# Proteins co-purifying with the MCP-VIRF2-ICP4-MLLx3 CRISPR activator versus unfused MCP in human HEK293T cells

This construct fuses the MS2 coat protein (MCP) to activation domains from the viral factor VIRF2 and herpes simplex virus ICP4, followed by three copies of an MLL domain. The study's screen identified this combination as toxic. The FLAG-tagged activator was purified from HEK293T cells expressing dCas9 and a CXCR4-targeting guide and compared with FLAG-tagged MCP carrying no activation domain.

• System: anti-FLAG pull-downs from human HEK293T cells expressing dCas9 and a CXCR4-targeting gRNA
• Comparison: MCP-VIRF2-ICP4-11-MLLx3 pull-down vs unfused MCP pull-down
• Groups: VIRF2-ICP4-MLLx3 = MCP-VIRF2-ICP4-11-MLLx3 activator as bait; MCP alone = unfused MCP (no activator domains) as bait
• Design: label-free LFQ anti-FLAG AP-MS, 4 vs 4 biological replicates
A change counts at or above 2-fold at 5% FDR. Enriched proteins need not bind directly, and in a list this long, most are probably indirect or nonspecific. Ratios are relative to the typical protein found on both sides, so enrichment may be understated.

Of 642 proteins tested, 275 were enriched.

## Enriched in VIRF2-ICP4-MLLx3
• MYH9 Myosin-9 — 1300×, 4/4 agree, q=8e-08
• MYL12A/MYL12B/MYL9 Myosin regulatory light chain 12A — 240×, 4/4 agree, q=8e-09
• CPNE3 Copine-3 — 180×, 4/4 agree, q=3e-08
• LRPPRC Leucine-rich PPR motif-containing protein, mitochondrial — 170×, 4/4 agree, q=2e-09
• MYH10 Myosin-10 — 120×, 4/4 agree, q=2e-08
• MYL6 Myosin light polypeptide 6 — 110×, 4/4 agree, q=5e-08
• HADHB Trifunctional enzyme subunit beta, mitochondrial — 60×, 4/4 agree, q=2e-07
• ACTG1 Actin, cytoplasmic 2 — 60×, 4/4 agree, q=6e-10
• COPA Coatomer subunit alpha — 53×, 4/4 agree, q=8e-08
• HADHA Trifunctional enzyme subunit alpha, mitochondrial — 46×, 4/4 agree, q=3e-06
• VDAC2 Non-selective voltage-gated ion channel VDAC2 — 28×, 4/4 agree, q=9e-07
• ATAD3B ATPase family AAA domain-containing protein 3B — 23×, 4/4 agree, q=5e-05
• SMARCA5 SWI/SNF-related matrix-associated actin-dependent regulator of chromatin subfamily A member 5 — 23×, 4/4 agree, q=5e-07
• IMMT MICOS complex subunit MIC60 — 17×, 4/4 agree, q=2e-06
• DYNC1H1 Cytoplasmic dynein 1 heavy chain 1 — 17×, 4/4 agree, q=7e-08
• SUGP2 SURP and G-patch domain-containing protein 2 — 16×, 4/4 agree, q=4e-07
• SMC3 Structural maintenance of chromosomes protein 3 — 16×, 4/4 agree, q=2e-06
• SND1 Staphylococcal nuclease domain-containing protein 1 — 15×, 4/4 agree, q=3e-05
• FLNB Filamin-B — 15×, 4/4 agree, q=4e-07
• CHD4 Chromodomain-helicase-DNA-binding protein 4 — 14×, 4/4 agree, q=6e-07
• CALM3/CALM2/CALM1 Calmodulin-3 — 14×, 4/4 agree, q=1e-08
• SMC1A Structural maintenance of chromosomes protein 1A — 13×, 4/4 agree, q=3e-06
• MAGED2 Melanoma-associated antigen D2 — 13×, 4/4 agree, q=3e-07
• MTHFD2 Bifunctional methylenetetrahydrofolate dehydrogenase/cyclohydrolase, mitochondrial — 12×, 4/4 agree, q=1e-09
• MTA2 Metastasis-associated protein MTA2 — 12×, 4/4 agree, q=0.0003
• FOCAD Focadhesin — 10×, 4/4 agree, q=2e-05
• MTA1 Metastasis-associated protein MTA1 — 9.5×, 4/4 agree, q=1e-05
• COPB2 Coatomer subunit beta' — 8.7×, 4/4 agree, q=6e-07
• CLTC Clathrin heavy chain 1 — 8.6×, 4/4 agree, q=2e-07
• SLIRP SRA stem-loop-interacting RNA-binding protein, mitochondrial — 8.4×, 4/4 agree, q=2e-08
• TMPO Lamina-associated polypeptide 2, isoforms beta/gamma — 8.4×, 4/4 agree, q=5e-06
• MAP4 Microtubule-associated protein 4 — 8.3×, 4/4 agree, q=0.0001
• RPN1 Dolichyl-diphosphooligosaccharide--protein glycosyltransferase subunit 1 — 8.3×, 4/4 agree, q=4e-07
• EPB41L2 Band 4.1-like protein 2 — 7.8×, 4/4 agree, q=3e-06
• PRPF6 Pre-mRNA-processing factor 6 — 7.3×, 4/4 agree, q=3e-07
• EIF3B Eukaryotic translation initiation factor 3 subunit B — 7×, 4/4 agree, q=8e-05
• BSG Basigin — 6.5×, 4/4 agree, q=7e-05
• ATP5F1B ATP synthase F(1) complex subunit beta, mitochondrial — 6.5×, 4/4 agree, q=6e-05
• PHB2 Prohibitin-2 — 6.5×, 4/4 agree, q=4e-07
• SUPT16H FACT complex subunit SPT16 — 6.4×, 4/4 agree, q=8e-06
• TRIM28 Transcription intermediary factor 1-beta — 6.3×, 4/4 agree, q=0.003
• CTNNA1 Catenin alpha-1 — 6.2×, 4/4 agree, q=3e-07
• YWHAB 14-3-3 protein beta/alpha — 5.7×, 4/4 agree, q=7e-07
• KLC1 Kinesin light chain 1 — 5.7×, 4/4 agree, q=5e-05
• ATP5F1C ATP synthase F(1) complex subunit gamma, mitochondrial — 5.6×, 4/4 agree, q=3e-06
• MCM5 DNA replication licensing factor MCM5 — 5.6×, 4/4 agree, q=3e-06
• SLC25A5 ADP/ATP translocase 2 — 5.5×, 4/4 agree, q=2e-08
• DNAJA2 DnaJ homolog subfamily A member 2 — 5.2×, 4/4 agree, q=8e-07
• AVEN Cell death regulator Aven — 5.2×, 4/4 agree, q=8e-05
• SF3B6 Splicing factor 3B subunit 6 — 5×, 4/4 agree, q=2e-05
• ATP5F1A ATP synthase F(1) complex subunit alpha, mitochondrial — 5×, 4/4 agree, q=2e-07
• HSPH1 Heat shock protein 105 kDa — 5×, 4/4 agree, q=0.0001
• ATP5PO ATP synthase peripheral stalk subunit OSCP, mitochondrial — 4.9×, 4/4 agree, q=4e-06
• PRPS1/PRPS2 Ribose-phosphate pyrophosphokinase 1 — 4.8×, 4/4 agree, q=4e-06
• NME2/NME2P1 Nucleoside diphosphate kinase B — 4.7×, 4/4 agree, q=2e-07
• PRMT1 Protein arginine N-methyltransferase 1 — 4.6×, 4/4 agree, q=4e-05
• DNAJA1 DnaJ homolog subfamily A member 1 — 4.5×, 4/4 agree, q=0.002
• TAF4 Transcription initiation factor TFIID subunit 4 — 4.3×, 4/4 agree, q=8e-05
• YWHAG 14-3-3 protein gamma — 4.3×, 4/4 agree, q=5e-06
• ZC3H11A Zinc finger CCCH domain-containing protein 11A — 4.3×, 4/4 agree, q=0.002
• CAPZB F-actin-capping protein subunit beta — 4.2×, 4/4 agree, q=6e-08
• SLC25A6 ADP/ATP translocase 3 — 4×, 4/4 agree, q=2e-06
• CCAR1 Cell division cycle and apoptosis regulator protein 1 — 3.9×, 4/4 agree, q=1e-05
• VIM Vimentin — 3.8×, 4/4 agree, q=2e-07
• YWHAQ 14-3-3 protein theta — 3.8×, 4/4 agree, q=1e-06
• FASN Fatty acid synthase — 3.8×, 4/4 agree, q=9e-05
• YWHAZ 14-3-3 protein zeta/delta — 3.8×, 4/4 agree, q=3e-08
• LRRC59 Leucine-rich repeat-containing protein 59 — 3.8×, 4/4 agree, q=1e-06
• GTF2I General transcription factor II-I — 3.7×, 4/4 agree, q=4e-06
• POLDIP3 Polymerase delta-interacting protein 3 — 3.7×, 4/4 agree, q=0.0007
• YWHAE 14-3-3 protein epsilon — 3.5×, 4/4 agree, q=5e-08
• RPS27A/UBA52/UBB/… Ubiquitin-ribosomal protein eS31 fusion protein — 3.5×, 4/4 agree, q=9e-06
• BCLAF1 Bcl-2-associated transcription factor 1 — 3.4×, 4/4 agree, q=5e-06
• RBBP7 Histone-binding protein RBBP7 — 3.4×, 4/4 agree, q=3e-05
• RBBP4 Histone-binding protein RBBP4 — 3.4×, 4/4 agree, q=2e-07
• CAPZA1 F-actin-capping protein subunit alpha-1 — 3.2×, 4/4 agree, q=3e-08
• ANXA2/ANXA2P2 Annexin A2 — 3.2×, 4/4 agree, q=0.0006
• EIF3C/EIF3CL Eukaryotic translation initiation factor 3 subunit C — 3.2×, 4/4 agree, q=3e-06
• CSDE1 Cold shock domain-containing protein E1 — 3.1×, 4/4 agree, q=0.0001
• LARS1 Leucine--tRNA ligase, cytoplasmic — 3.1×, 4/4 agree, q=3e-06
• HSPA4L Heat shock 70 kDa protein 4L — 3.1×, 4/4 agree, q=0.02
• RFC3 Replication factor C subunit 3 — 3.1×, 4/4 agree, q=4e-05
• SSR4 Translocon-associated protein subunit delta — 3×, 4/4 agree, q=0.0002
• THRAP3 Thyroid hormone receptor-associated protein 3 — 3×, 4/4 agree, q=6e-05
• PGRMC1 Membrane-associated progesterone receptor component 1 — 3×, 4/4 agree, q=3e-06
• PPIL1 Peptidyl-prolyl cis-trans isomerase-like 1 — 2.9×, 4/4 agree, q=1e-06
• EIF3I Eukaryotic translation initiation factor 3 subunit I — 2.8×, 4/4 agree, q=1e-05
• LIN7C Protein lin-7 homolog C — 2.8×, 4/4 agree, q=0.0002
• RBM39 RNA-binding protein 39 — 2.7×, 4/4 agree, q=0.0004
• PRPF8 Pre-mRNA-processing-splicing factor 8 — 2.7×, 4/4 agree, q=8e-08
• DDX23 Probable ATP-dependent RNA helicase DDX23 — 2.7×, 4/4 agree, q=3e-05
• EFTUD2 116 kDa U5 small nuclear ribonucleoprotein component — 2.6×, 4/4 agree, q=2e-07
• PRPF31 U4/U6 small nuclear ribonucleoprotein Prp31 — 2.6×, 4/4 agree, q=0.0001
• KIF5B Kinesin-1 heavy chain — 2.5×, 4/4 agree, q=0.0005
• NKRF NF-kappa-B-repressing factor — 2.5×, 4/4 agree, q=0.002
• PSMD1 26S proteasome non-ATPase regulatory subunit 1 — 2.5×, 4/4 agree, q=0.002
• IARS1 Isoleucine--tRNA ligase, cytoplasmic — 2.5×, 4/4 agree, q=9e-05
• NOP58 Nucleolar protein 58 — 2.5×, 4/4 agree, q=8e-05
• TUBA1C Tubulin alpha-1C chain — 2.5×, 4/4 agree, q=0.001
• PRPF4 U4/U6 small nuclear ribonucleoprotein Prp4 — 2.5×, 4/4 agree, q=0.0002
• MRPL12 Large ribosomal subunit protein bL12m — 2.4×, 4/4 agree, q=2e-05
• HDAC1 Histone deacetylase 1 — 2.4×, 4/4 agree, q=0.0001
• NONO Non-POU domain-containing octamer-binding protein — 2.4×, 4/4 agree, q=2e-05
• SRSF6 Serine/arginine-rich splicing factor 6 — 2.4×, 4/4 agree, q=9e-05
• SMARCC1 SWI/SNF complex subunit SMARCC1 — 2.4×, 4/4 agree, q=0.001
• YWHAH 14-3-3 protein eta — 2.4×, 4/4 agree, q=8e-05
• SSR1 Translocon-associated protein subunit alpha — 2.3×, 4/4 agree, q=0.004
• SF3B2 Splicing factor 3B subunit 2 — 2.3×, 4/4 agree, q=4e-06
• SNRNP200 U5 small nuclear ribonucleoprotein 200 kDa helicase — 2.3×, 4/4 agree, q=3e-07
• SNW1 SNW domain-containing protein 1 — 2.3×, 4/4 agree, q=2e-05
• ELOB Elongin-B — 2.2×, 4/4 agree, q=0.0001
• VPS26A Vacuolar protein sorting-associated protein 26A — 2.2×, 4/4 agree, q=0.004
• TIMM50 Mitochondrial import inner membrane translocase subunit TIM50 — 2.2×, 4/4 agree, q=8e-05
• NUDC Nuclear migration protein nudC — 2.2×, 4/4 agree, q=0.0002
• VCP Transitional endoplasmic reticulum ATPase — 2.1×, 4/4 agree, q=3e-05
• PSMC2 26S proteasome regulatory subunit 7 — 2.1×, 4/4 agree, q=0.0007
• RFC4 Replication factor C subunit 4 — 2.1×, 4/4 agree, q=0.0003
• PSMD3 26S proteasome non-ATPase regulatory subunit 3 — 2.1×, 4/4 agree, q=3e-05
• TUBB6 Tubulin beta-6 chain — 2×, 4/4 agree, q=0.0005
• SF3B1 Splicing factor 3B subunit 1 — 2×, 4/4 agree, q=0.01

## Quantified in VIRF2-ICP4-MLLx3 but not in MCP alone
• LIMA1 LIM domain and actin-binding protein 1 — 4/4 replicates
• CREBBP CREB-binding protein — 4/4 replicates
• MYO6 Unconventional myosin-VI — 4/4 replicates
• PPP1R12A Protein phosphatase 1 regulatory subunit 12A — 4/4 replicates
• ANXA6 Annexin A6 — 4/4 replicates
• AMOT Angiomotin — 4/4 replicates
• CORO1C Coronin-1C — 4/4 replicates
• EP300 Histone acetyltransferase p300 — 4/4 replicates
• MYO1C Unconventional myosin-Ic — 4/4 replicates
• PDCD11 Protein RRP5 homolog — 4/4 replicates
• SPECC1L Cytospin-A — 4/4 replicates
• FLII Protein flightless-1 homolog — 4/4 replicates
• LRRFIP2 Leucine-rich repeat flightless-interacting protein 2 — 4/4 replicates
• IQGAP1 Ras GTPase-activating-like protein IQGAP1 — 4/4 replicates
• LMO7 LIM domain only protein 7 — 4/4 replicates
• SPTAN1 Spectrin alpha chain, non-erythrocytic 1 — 4/4 replicates
• TMOD3 Tropomodulin-3 — 4/4 replicates
• ACTN4 Alpha-actinin-4 — 4/4 replicates
• MYH14 Myosin-14 — 4/4 replicates
• ACAD11 Acyl-CoA dehydrogenase family member 11 — 4/4 replicates
• DECR1 2,4-dienoyl-CoA reductase [(3E)-enoyl-CoA-producing], mitochondrial — 4/4 replicates
• HMMR Hyaluronan mediated motility receptor — 4/4 replicates
• PPP1R9B Neurabin-2 — 4/4 replicates
• ATP1A1 Sodium/potassium-transporting ATPase subunit alpha-1 — 4/4 replicates
• SMARCA4 SWI/SNF-related matrix-associated actin-dependent regulator of chromatin subfamily A member 4 — 4/4 replicates
• TOM1L2 TOM1-like protein 2 — 4/4 replicates
• PTOV1 Prostate tumor-overexpressed gene 1 protein — 4/4 replicates
• MYO1D Unconventional myosin-Id — 4/4 replicates
• POLRMT DNA-directed RNA polymerase, mitochondrial — 4/4 replicates
• MYL1/MYL3 Myosin light chain 1/3, skeletal muscle isoform — 4/4 replicates
• TRRAP Transformation/transcription domain-associated protein — 4/4 replicates
• GNAI2 Guanine nucleotide-binding protein G(i) subunit alpha-2 — 4/4 replicates
• PPP1CB Serine/threonine-protein phosphatase PP1-beta catalytic subunit — 4/4 replicates
• GNB1 Guanine nucleotide-binding protein G(I)/G(S)/G(T) subunit beta-1 — 4/4 replicates
• SPTBN1 Spectrin beta chain, non-erythrocytic 1 — 4/4 replicates
• PDCD6IP Programmed cell death 6-interacting protein — 4/4 replicates
• MYCBP2 E3 ubiquitin-protein ligase MYCBP2 — 4/4 replicates
• RCN2 Reticulocalbin-2 — 4/4 replicates
• TPM3 Tropomyosin alpha-3 chain — 4/4 replicates
• ALDH3A2 Aldehyde dehydrogenase family 3 member A2 — 4/4 replicates
• PECR Peroxisomal trans-2-enoyl-CoA reductase — 4/4 replicates
• TOM1 Target of Myb1 membrane trafficking protein — 4/4 replicates
• GNG12 Guanine nucleotide-binding protein G(I)/G(S)/G(O) subunit gamma-12 — 4/4 replicates
• MYO18A Unconventional myosin-XVIIIa — 4/4 replicates
• IRS4 Insulin receptor substrate 4 — 4/4 replicates
• GLG1 Golgi apparatus protein 1 — 4/4 replicates
• ANXA11 Annexin A11 — 4/4 replicates
• FHOD1 FH1/FH2 domain-containing protein 1 — 4/4 replicates
• SPECC1 Cytospin-B — 4/4 replicates
• ESYT2 Extended synaptotagmin-2 — 4/4 replicates
• CKAP5 Cytoskeleton-associated protein 5 — 4/4 replicates
• SGPL1 Sphingosine-1-phosphate lyase 1 — 4/4 replicates
• PAWR PRKC apoptosis WT1 regulator protein — 4/4 replicates
• SLC25A13 Electrogenic aspartate/glutamate antiporter SLC25A13, mitochondrial — 4/4 replicates
• CDC73 Parafibromin — 4/4 replicates
• MYO5A Unconventional myosin-Va — 4/4 replicates
• KAT2A Histone acetyltransferase KAT2A — 4/4 replicates
• KRT18 Keratin, type I cytoskeletal 18 — 4/4 replicates
• AIF1L Allograft inflammatory factor 1-like — 4/4 replicates
• VDAC3 Non-selective voltage-gated ion channel VDAC3 — 4/4 replicates
• LUZP1 Leucine zipper protein 1 — 4/4 replicates
• TOP2B DNA topoisomerase 2-beta — 4/4 replicates
• SLC16A1 Monocarboxylate transporter 1 — 4/4 replicates
• KRT8 Keratin, type II cytoskeletal 8 — 4/4 replicates
• TOLLIP Toll-interacting protein — 4/4 replicates
• GATAD2A Transcriptional repressor p66-alpha — 4/4 replicates
• ERGIC1 Endoplasmic reticulum-Golgi intermediate compartment protein 1 — 4/4 replicates
• GTF3C1 General transcription factor 3C polypeptide 1 — 4/4 replicates
• IQGAP2 Ras GTPase-activating-like protein IQGAP2 — 4/4 replicates
• WDR1 WD repeat-containing protein 1 — 4/4 replicates
• SLC25A3 Solute carrier family 25 member 3 — 4/4 replicates
• RAD50 DNA repair protein RAD50 — 4/4 replicates
• GFPT1 Glutamine--fructose-6-phosphate aminotransferase [isomerizing] 1 — 4/4 replicates
• ASPM Abnormal spindle-like microcephaly-associated protein — 4/4 replicates
• ABCD3 ATP-binding cassette sub-family D member 3 — 4/4 replicates
• TJP1 Tight junction protein 1 — 4/4 replicates
• GNB2/GNB4 Guanine nucleotide-binding protein G(I)/G(S)/G(T) subunit beta-2 — 4/4 replicates
• NEXN Nexilin — 4/4 replicates
• PPP1CC Serine/threonine-protein phosphatase PP1-gamma catalytic subunit — 4/4 replicates
• ATP5PB ATP synthase peripheral stalk subunit b, mitochondrial — 4/4 replicates
• HABP4 Intracellular hyaluronan-binding protein 4 — 4/4 replicates
• PPP1R9A Neurabin-1 — 4/4 replicates
• TBL2 Transducin beta-like protein 2 — 4/4 replicates
• DOCK7 Dedicator of cytokinesis protein 7 — 4/4 replicates
• GLIPR2 Golgi-associated plant pathogenesis-related protein 1 — 4/4 replicates
• ATP2A2 Sarcoplasmic/endoplasmic reticulum calcium ATPase 2 — 4/4 replicates
• SLC25A11 Mitochondrial 2-oxoglutarate/malate carrier protein — 4/4 replicates
• EDC3 Enhancer of mRNA-decapping protein 3 — 4/4 replicates
• HCFC1 Host cell factor 1 — 4/4 replicates
• MT-CO2 Cytochrome c oxidase subunit 2 — 4/4 replicates
• PPP1CA Serine/threonine-protein phosphatase PP1-alpha catalytic subunit — 4/4 replicates
• MED25 Mediator of RNA polymerase II transcription subunit 25 — 4/4 replicates
• ARHGEF7 Rho guanine nucleotide exchange factor 7 — 4/4 replicates
• RPN2 Dolichyl-diphosphooligosaccharide--protein glycosyltransferase subunit 2 — 4/4 replicates
• NDUFS1 NADH-ubiquinone oxidoreductase 75 kDa subunit, mitochondrial — 4/4 replicates
• PGAM5 Serine/threonine-protein phosphatase PGAM5, mitochondrial — 4/4 replicates
• MBD3 Methyl-CpG-binding domain protein 3 — 4/4 replicates
• CTR9 RNA polymerase-associated protein CTR9 homolog — 4/4 replicates
• COX4I1 Cytochrome c oxidase subunit 4 isoform 1, mitochondrial — 4/4 replicates
• UNC45A Protein unc-45 homolog A — 4/4 replicates
• CAD Multifunctional protein CAD — 4/4 replicates
• LBR Delta(14)-sterol reductase LBR — 4/4 replicates
• CKAP4 Cytoskeleton-associated protein 4 — 4/4 replicates
• YTHDF2 YTH domain-containing family protein 2 — 4/4 replicates
• TMED10 Transmembrane emp24 domain-containing protein 10 — 4/4 replicates
• DDOST Dolichyl-diphosphooligosaccharide--protein glycosyltransferase 48 kDa subunit — 4/4 replicates
• MAP7D3 MAP7 domain-containing protein 3 — 4/4 replicates
• PEF1 Peflin — 4/4 replicates
• TOMM22 Mitochondrial import receptor subunit TOM22 homolog — 4/4 replicates
• ACTL6A Actin-like protein 6A — 4/4 replicates
• COX5A Cytochrome c oxidase subunit 5A, mitochondrial — 4/4 replicates
• COX7A2 Cytochrome c oxidase subunit 7A2, mitochondrial — 4/4 replicates
• CORO2A Coronin-2A — 4/4 replicates
• CAMSAP3 Calmodulin-regulated spectrin-associated protein 3 — 4/4 replicates
• DHRS7B Dehydrogenase/reductase SDR family member 7B — 4/4 replicates
• ERLIN2 Erlin-2 — 4/4 replicates
• SMC2 Structural maintenance of chromosomes protein 2 — 4/4 replicates
• TPM1 Tropomyosin alpha-1 chain — 4/4 replicates
• VAPB Vesicle-associated membrane protein-associated protein B/C — 4/4 replicates
• GATAD2B Transcriptional repressor p66-beta — 4/4 replicates
• CHCHD3 MICOS complex subunit MIC19 — 4/4 replicates
• ARPC3 Actin-related protein 2/3 complex subunit 3 — 4/4 replicates
• EIF3G Eukaryotic translation initiation factor 3 subunit G — 4/4 replicates
• NDUFA4 Cytochrome c oxidase subunit NDUFA4 — 4/4 replicates
• ULBP2/RAET1L/RAET1G UL16-binding protein 2 — 4/4 replicates
• BPTF Nucleosome-remodeling factor subunit BPTF — 4/4 replicates
• EIF4G1 Eukaryotic translation initiation factor 4 gamma 1 — 4/4 replicates
• TMOD1 Tropomodulin-1 — 4/4 replicates
• GNAS Guanine nucleotide-binding protein G(s) subunit alpha isoforms short — 4/4 replicates
• KIF2A Kinesin-like protein KIF2A — 4/4 replicates
• MYO9B Unconventional myosin-IXb — 4/4 replicates
• CC2D1A Coiled-coil and C2 domain-containing protein 1A — 4/4 replicates
• TP53 Cellular tumor antigen p53 — 4/4 replicates
• TTF2 Transcription termination factor 2 — 4/4 replicates
• PFKM ATP-dependent 6-phosphofructokinase, muscle type — 4/4 replicates
• ATP1B3 Sodium/potassium-transporting ATPase subunit beta-3 — 4/4 replicates
• UQCRC2 Cytochrome b-c1 complex subunit 2, mitochondrial — 4/4 replicates
• SLC25A22/SLC25A18 Mitochondrial glutamate carrier 1 — 4/4 replicates
• TMED9 Transmembrane emp24 domain-containing protein 9 — 4/4 replicates
• FASTKD2 FAST kinase domain-containing protein 2, mitochondrial — 4/4 replicates
• SUPT5H Transcription elongation factor SPT5 — 4/4 replicates
• MYL6B Myosin light chain 6B — 4/4 replicates
• SRPRA Signal recognition particle receptor subunit alpha — 4/4 replicates
• GNAI3 Guanine nucleotide-binding protein G(i) subunit alpha-3 — 4/4 replicates
• AP2M1 AP-2 complex subunit mu — 4/4 replicates
• TPRN Taperin — 4/4 replicates
• VAPA Vesicle-associated membrane protein-associated protein A — 4/4 replicates
• SEC61B Protein transport protein Sec61 subunit beta — 4/4 replicates
• AP3B1 AP-3 complex subunit beta-1 — 4/4 replicates
• THOC2 THO complex subunit 2 — 4/4 replicates
• TMEM33 Transmembrane protein 33 — 4/4 replicates
• ABCF1 ATP-binding cassette sub-family F member 1 — 4/4 replicates
• RAB13 Ras-related protein Rab-13 — 4/4 replicates
• PLK1 Serine/threonine-protein kinase PLK1 — 4/4 replicates
• FAF2 FAS-associated factor 2 — 4/4 replicates

Non-muscle myosin II subunits, actin and actin regulators such as PPP1R12A, LIMA1, CORO1C and FLII are among the most enriched proteins. The coactivators CREBBP and EP300 were detected with this bait and not with MCP alone. Strong enrichment of mitochondrial proteins such as HADHA, HADHB and LRPPRC may partly reflect background binding common to FLAG pull-downs.